**Staphylococcus aureus murQ, N-acetylmuramic acid 6-phosphate etherase**

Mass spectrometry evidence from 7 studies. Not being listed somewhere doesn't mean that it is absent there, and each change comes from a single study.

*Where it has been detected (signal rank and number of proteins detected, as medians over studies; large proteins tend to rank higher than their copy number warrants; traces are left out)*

- cultured cells: no. 1100 of 1600 (6 studies, 520 to 1200)

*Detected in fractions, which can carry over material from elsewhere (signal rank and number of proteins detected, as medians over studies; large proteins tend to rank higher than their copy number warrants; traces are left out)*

- cultured cells, culture medium: no. 150 of 1400 (1 study)

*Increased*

- 6 h vs 3 h of growth, in cells of Staphylococcus aureus USA300 LAC grown in TSB: 5.3x (n=4)
- 16 h vs 3 h of growth, in cells of Staphylococcus aureus USA300 LAC grown in TSB: 5.8x (n=4)
- growth in milk vs growth on BHI, in Staphylococcus aureus JE2 (MRSA) cultures grown on agar: 4.3x (n=5)

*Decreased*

- 3.13 µM I16 vs DMSO, exponential phase, in Staphylococcus aureus NCTC 8325 cultures in exponential growth phase: 6.2x (n=3)
- 3.13 µM I16 vs DMSO, stationary phase, in Staphylococcus aureus NCTC 8325 cultures in stationary growth phase: 1.9x (n=3)
- 500 µM 2,2-dipyridyl (6 h) vs untreated, in Staphylococcus aureus USA300 LAC wild-type cells grown in TSB: 47x (n=3)
- 16 h vs 3 h of growth, in secreted proteins from Staphylococcus aureus USA300 LAC cultures grown in TSB: 3.3x (n=4)